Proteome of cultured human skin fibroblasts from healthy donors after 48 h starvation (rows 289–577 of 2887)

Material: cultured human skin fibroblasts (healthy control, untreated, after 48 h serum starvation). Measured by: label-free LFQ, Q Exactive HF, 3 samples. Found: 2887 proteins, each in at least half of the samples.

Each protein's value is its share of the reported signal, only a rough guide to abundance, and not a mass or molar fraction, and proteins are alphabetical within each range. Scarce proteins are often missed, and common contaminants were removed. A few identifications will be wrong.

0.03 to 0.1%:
gene	protein
ACAA2	3-ketoacyl-CoA thiolase, mitochondrial
ACO2	Aconitate hydratase, mitochondrial
ACTR1A	Alpha-centractin
ADD1	Alpha-adducin
AHCY	Adenosylhomocysteinase
AK3	GTP:AMP phosphotransferase AK3, mitochondrial
ALDH7A1	Alpha-aminoadipic semialdehyde dehydrogenase
APMAP	Adipocyte plasma membrane-associated protein
ARCN1	Coatomer subunit delta
ARF4	ADP-ribosylation factor 4
ARL8B	ADP-ribosylation factor-like protein 8B
ARPC1B	Actin-related protein 2/3 complex subunit 1B
Arpc4	Actin-related protein 2/3 complex subunit 4
ATIC	Bifunctional purine biosynthesis protein ATIC
ATP2B1	Plasma membrane calcium-transporting ATPase 1
ATP5F1C	ATP synthase F(1) complex subunit gamma, mitochondrial
ATP5F1D	ATP synthase F(1) complex subunit delta, mitochondrial
ATP5PB	ATP synthase peripheral stalk subunit b, mitochondrial
ATP5PD	ATP synthase peripheral stalk subunit d, mitochondrial
ATP6V1B2	V-type proton ATPase subunit B, brain isoform
BCAP31	B-cell receptor-associated protein 31
CAMK2D	Calcium/calmodulin-dependent protein kinase type II subunit delta
CAPN1	Calpain-1 catalytic subunit
CAPZA1	F-actin-capping protein subunit alpha-1
CAPZB	F-actin-capping protein subunit beta
CBR1	Carbonyl reductase [NADPH] 1
CCT6A	T-complex protein 1 subunit zeta
CCT7	T-complex protein 1 subunit eta
CCT8	T-complex protein 1 subunit theta
CD63	CD63 antigen
CMPK1	UMP-CMP kinase
CNN2	Calponin-2
CNN3	Calponin-3
COL3A1	Collagen alpha-1(III) chain
COPA	Coatomer subunit alpha
COPB1	Coatomer subunit beta
COPB2	Coatomer subunit beta'
COPG1	Coatomer subunit gamma-1
CORO1C	Coronin-1C
COX4I1	Cytochrome c oxidase subunit 4 isoform 1, mitochondrial
COX5A	Cytochrome c oxidase subunit 5A, mitochondrial
CRYAB	Alpha-crystallin B chain
CTNNA1	Catenin alpha-1
CYCS	Cytochrome c
DDX1	ATP-dependent RNA helicase DDX1
DDX17	Probable ATP-dependent RNA helicase DDX17
DHX9	ATP-dependent RNA helicase A
DLD	Dihydrolipoyl dehydrogenase, mitochondrial
DLST	Dihydrolipoyllysine-residue succinyltransferase component of 2-oxoglutarate dehydrogenase complex, mitochondrial
DPYSL3	Dihydropyrimidinase-related protein 3
EEF1B2	Elongation factor 1-beta
EIF2S1	Eukaryotic translation initiation factor 2 subunit 1
EIF3A	Eukaryotic translation initiation factor 3 subunit A
EPHX1	Epoxide hydrolase 1
ERP29	Endoplasmic reticulum resident protein 29
ERP44	Endoplasmic reticulum resident protein 44
FERMT2	Fermitin family homolog 2
FH	Fumarate hydratase, mitochondrial
FKBP1A	Peptidyl-prolyl cis-trans isomerase FKBP1A
FLOT1	Flotillin-1
GAA	Lysosomal alpha-glucosidase
GCN1	Stalled ribosome sensor GCN1
GNA11	Guanine nucleotide-binding protein subunit alpha-11
GNG12	Guanine nucleotide-binding protein G(I)/G(S)/G(O) subunit gamma-12
GOT2	Aspartate aminotransferase, mitochondrial
GSTK1	Glutathione S-transferase kappa 1
GSTO1	Glutathione S-transferase omega-1
H2AC14/H2AC12/H2AJ/…	Histone H2A type 1-J
H2BC9/H2BC13/H2BC14/…	Histone H2B type 1-H
H4c1	Histone H4
HADH	Hydroxyacyl-coenzyme A dehydrogenase, mitochondrial
HEXB	Beta-hexosaminidase subunit beta
HK1	Hexokinase-1
Hmgb1	High mobility group protein B1
HNRNPD	Heterogeneous nuclear ribonucleoprotein D0
Hnrnph2	Heterogeneous nuclear ribonucleoprotein H2
HSD17B10	3-hydroxyacyl-CoA dehydrogenase type-2
HSPA4	Heat shock 70 kDa protein 4
HSPB6	Heat shock protein beta-6
IDH1	Isocitrate dehydrogenase [NADP] cytoplasmic
IDH2	Isocitrate dehydrogenase [NADP], mitochondrial
IFIT1	Antiviral innate immune response effector IFIT1
IMMT	MICOS complex subunit MIC60
IPO5	Importin-5
ITGA2	Integrin alpha-2
KIF5B	Kinesin-1 heavy chain
KTN1	Kinectin
LAP3	Cytosol aminopeptidase
LMAN1	Protein ERGIC-53
LMAN2	Vesicular integral-membrane protein VIP36
LONP1	Lon protease homolog, mitochondrial
LRRC59	Leucine-rich repeat-containing protein 59
MAPK1	Mitogen-activated protein kinase 1
MARCKS	Myristoylated alanine-rich C-kinase substrate
MME	Neprilysin
MT-CO2	Cytochrome c oxidase subunit 2
MX1	Interferon-induced GTP-binding protein Mx1
myl1	Myosin, light chain 1, alkali; skeletal, fast
NAA15	N-alpha-acetyltransferase 15, NatA auxiliary subunit
NAP1L1	Nucleosome assembly protein 1-like 1
NARS1	Asparagine--tRNA ligase, cytoplasmic
NDUFS1	NADH-ubiquinone oxidoreductase 75 kDa subunit, mitochondrial
NNT	NAD(P) transhydrogenase, mitochondrial
NONO	Non-POU domain-containing octamer-binding protein
NPEPPS	Puromycin-sensitive aminopeptidase
NQO1	NAD(P)H dehydrogenase [quinone] 1
NSF	Vesicle-fusing ATPase
OGDH	2-oxoglutarate dehydrogenase complex component E1
PABPC1	Polyadenylate-binding protein 1
PCBP1	Poly(rC)-binding protein 1
PCK2	Phosphoenolpyruvate carboxykinase [GTP], mitochondrial
PEA15	Astrocytic phosphoprotein PEA-15
PEPD	Xaa-Pro dipeptidase
PGM1	Phosphoglucomutase-1
PLOD1	Procollagen-lysine,2-oxoglutarate 5-dioxygenase 1
PPP2R1A	Serine/threonine-protein phosphatase 2A 65 kDa regulatory subunit A alpha isoform
PRDX2	Peroxiredoxin-2
PRDX4	Peroxiredoxin-4
PSAP	Prosaposin
PSAT1	Phosphoserine aminotransferase
PSMA1	Proteasome subunit alpha type-1
PSMA2	Proteasome subunit alpha type-2
PSMA7	Proteasome subunit alpha type-7
PSMB1	Proteasome subunit beta type-1
PSMD2	26S proteasome non-ATPase regulatory subunit 2
PSME1	Proteasome activator complex subunit 1
PSME2	Proteasome activator complex subunit 2
PYGB	Glycogen phosphorylase, brain form
RAB11B	Ras-related protein Rab-11B
RAB1B/RAB1C	Ras-related protein Rab-1B
RAB5C	Ras-related protein Rab-5C
RAB6A	Ras-related protein Rab-6A
Rac1	Ras-related C3 botulinum toxin substrate 1
RACK1	Small ribosomal subunit protein RACK1
RAD23B	UV excision repair protein RAD23 homolog B
RARS1	Arginine--tRNA ligase, cytoplasmic
Rhoa	Transforming protein RhoA
RPL11	Large ribosomal subunit protein uL5
RPL13	Large ribosomal subunit protein eL13
RPL13A/RPL13AP3	Large ribosomal subunit protein uL13
RPL15	Large ribosomal subunit protein eL15
RPL18	Large ribosomal subunit protein eL18
RPL27	Large ribosomal subunit protein eL27
RPL5	Large ribosomal subunit protein uL18
RPL8	Large ribosomal subunit protein uL2
RPLP0	Large ribosomal subunit protein uL10
RPS12	Small ribosomal subunit protein eS12
RPS13	Small ribosomal subunit protein uS15
RPS14	Small ribosomal subunit protein uS11
RPS15	Small ribosomal subunit protein uS19
RPS16	Small ribosomal subunit protein uS9
RPS17	Small ribosomal subunit protein eS17
RSU1	Ras suppressor protein 1
RTCB	RNA-splicing ligase RtcB homolog
S100A10	Protein S100-A10
S100A16	Protein S100-A16
SCP2	Sterol carrier protein 2
SDHA	Succinate dehydrogenase [ubiquinone] flavoprotein subunit, mitochondrial
SEC23A	Protein transport protein Sec23A
SEC31A	Protein transport protein Sec31A
SERPINB6	Serpin B6
SFPQ	Splicing factor, proline- and glutamine-rich
SFXN3	Sideroflexin-3
SHMT2	Serine hydroxymethyltransferase, mitochondrial
SLC25A24	Mitochondrial adenyl nucleotide antiporter SLC25A24
STIP1	Stress-induced-phosphoprotein 1
STOM	Stomatin
STOML2	Stomatin-like protein 2, mitochondrial
SURF4	Surfeit locus protein 4
SYNCRIP	Heterogeneous nuclear ribonucleoprotein Q
TALDO1	Transaldolase
TMED10	Transmembrane emp24 domain-containing protein 10
TMSB4X	Thymosin beta-4
TNKS1BP1	182 kDa tankyrase-1-binding protein
TOM1	Target of Myb1 membrane trafficking protein
TPD52L2	Tumor protein D54
TPM2	Tropomyosin beta chain
TPM3	Tropomyosin alpha-3 chain
TPP1	Tripeptidyl-peptidase 1
Tubb3	Tubulin beta-3 chain
UCHL1	Ubiquitin carboxyl-terminal hydrolase isozyme L1
UQCRC2	Cytochrome b-c1 complex subunit 2, mitochondrial
USP5	Ubiquitin carboxyl-terminal hydrolase 5
VARS1	Valine--tRNA ligase
VDAC2	Non-selective voltage-gated ion channel VDAC2
VPS35	Vacuolar protein sorting-associated protein 35
WASHC5	WASH complex subunit 5
XRCC6	X-ray repair cross-complementing protein 6
YWHAH	14-3-3 protein eta
ZYX	Zyxin

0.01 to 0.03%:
symbol	name
ADA	Adenosine deaminase
AIFM1	Apoptosis-inducing factor 1, mitochondrial
AK1	Adenylate kinase isoenzyme 1
AK2	Adenylate kinase 2, mitochondrial
AKR1A1	Aldo-keto reductase family 1 member A1
ALDH18A1	Delta-1-pyrroline-5-carboxylate synthase
ALDH9A1	4-trimethylaminobutyraldehyde dehydrogenase
ARL6IP5	PRA1 family protein 3
ARPC3	Actin-related protein 2/3 complex subunit 3
ARPC5	Actin-related protein 2/3 complex subunit 5
ASAH1	Acid ceramidase
ATP1B3	Sodium/potassium-transporting ATPase subunit beta-3
C1QBP	Complement component 1 Q subcomponent-binding protein, mitochondrial
CAT	Catalase
CD109	CD109 antigen
CNP	2',3'-cyclic-nucleotide 3'-phosphodiesterase
CTSA	Lysosomal protective protein
CTSK	Cathepsin K
CTSL	Procathepsin L
DCTN1	Dynactin subunit 1
DDX3X	ATP-dependent RNA helicase DDX3X
DSTN	Destrin
EIF2S2	Eukaryotic translation initiation factor 2 subunit 2
Eif4h	Eukaryotic translation initiation factor 4H
ERLIN2	Erlin-2
ESD	S-formylglutathione hydrolase
GLB1	Beta-galactosidase
GLRX	Glutaredoxin-1
GNS	N-acetylglucosamine-6-sulfatase
H1-5	Histone H1.5
HEXA	Beta-hexosaminidase subunit alpha
HIBADH	3-hydroxyisobutyrate dehydrogenase, mitochondrial
HP1BP3	Heterochromatin protein 1-binding protein 3
HTRA1	Serine protease HTRA1
HUWE1	E3 ubiquitin-protein ligase HUWE1
IKBIP	Inhibitor of nuclear factor kappa-B kinase-interacting protein
ISOC2	Isochorismatase domain-containing protein 2
KHSRP	Far upstream element-binding protein 2
LARS1	Leucine--tRNA ligase, cytoplasmic
LETM1	Mitochondrial proton/calcium exchanger protein
LIMA1	LIM domain and actin-binding protein 1
MATR3	Matrin-3
MMP14	Matrix metalloproteinase-14
MRC2	C-type mannose receptor 2
MTHFD1	C-1-tetrahydrofolate synthase, cytoplasmic
MYDGF	Myeloid-derived growth factor
OAT	Ornithine aminotransferase, mitochondrial
P3H1	Prolyl 3-hydroxylase 1
PCBP2	Poly(rC)-binding protein 2
PCMT1	Protein-L-isoaspartate(D-aspartate) O-methyltransferase
PFKP	ATP-dependent 6-phosphofructokinase, platelet type
PGRMC2	Membrane-associated progesterone receptor component 2
PPP1CA	Serine/threonine-protein phosphatase PP1-alpha catalytic subunit
PSMA5	Proteasome subunit alpha type-5
PSMB4	Proteasome subunit beta type-4
PSMC1	26S proteasome regulatory subunit 4
Psmc2	26S proteasome regulatory subunit 7
PSMC4	26S proteasome regulatory subunit 6B
PSMC5	26S proteasome regulatory subunit 8
PSMC6	26S proteasome regulatory subunit 10B
PSMD1	26S proteasome non-ATPase regulatory subunit 1
PSMD11	26S proteasome non-ATPase regulatory subunit 11
PSMD3	26S proteasome non-ATPase regulatory subunit 3
RAB10	Ras-related protein Rab-10
RAB14	Ras-related protein Rab-14
RAB2A	Ras-related protein Rab-2A
RPL10/RPL10L	Large ribosomal subunit protein uL16
RPL10A	Large ribosomal subunit protein uL1
RPL17	Large ribosomal subunit protein uL22
RPL19	Large ribosomal subunit protein eL19
RPL21	Large ribosomal subunit protein eL21
RPL22	Large ribosomal subunit protein eL22
RPL23A	Large ribosomal subunit protein uL23
RPL9	Large ribosomal subunit protein uL6
Rps11	Small ribosomal subunit protein uS17
RPS19	Small ribosomal subunit protein eS19
RPS5	Small ribosomal subunit protein uS7
RPS6	Small ribosomal subunit protein eS6
RRAS	Ras-related protein R-Ras
SAR1A	Small COPII coat GTPase SAR1A
SARS1	Serine--tRNA ligase, cytoplasmic
SDCBP	Syntenin-1
SEC61B	Protein transport protein Sec61 subunit beta
SLC25A11	Mitochondrial 2-oxoglutarate/malate carrier protein
SNX2	Sorting nexin-2
SNX3	Sorting nexin-3
Stt3a	Dolichyl-diphosphooligosaccharide--protein glycosyltransferase subunit STT3A
TGM2	Protein-glutamine gamma-glutamyltransferase 2
TNS1	Tensin-1
TRIM28	Transcription intermediary factor 1-beta
TUBB2A/TUBB2B	Tubulin beta-2A chain
UBE2N	Ubiquitin-conjugating enzyme E2 N
UQCRC1	Cytochrome b-c1 complex subunit 1, mitochondrial
USO1	General vesicular transport factor p115
UTRN	Utrophin
VAMP3	Vesicle-associated membrane protein 3
VASN	Vasorin
YARS1	Tyrosine--tRNA ligase, cytoplasmic
YBX1	Y-box-binding protein 1